Zinc finger protein 280A (ZNF280A) in Homo sapiens

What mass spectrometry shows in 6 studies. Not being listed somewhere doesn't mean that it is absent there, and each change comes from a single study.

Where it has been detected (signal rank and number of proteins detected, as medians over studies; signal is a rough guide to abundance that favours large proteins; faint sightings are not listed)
- MD55A3 cells  rank 2700 of 7700 (1 study)
- K562 cells  rank 5000 of 8200 (2 studies, 4900 to 5200)

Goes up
- LIN28A overexpression vs empty vector — human K562 cells stably transduced with a lentiviral vector — 1.3-fold (n=3)

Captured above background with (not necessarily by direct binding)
- TurboID-PML wild type vs TurboID alone — streptavidin pull-downs from human U2OS cell lines stably expressing TurboID constructs — quantified only in PML WT (n=3)

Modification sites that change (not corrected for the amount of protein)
- S162 phosphorylation (P59817): DYRK1A(WT)-SFB overexpression vs parental — human RPE-1 retinal pigment epithelial cells — 1.5-fold lower (n=4)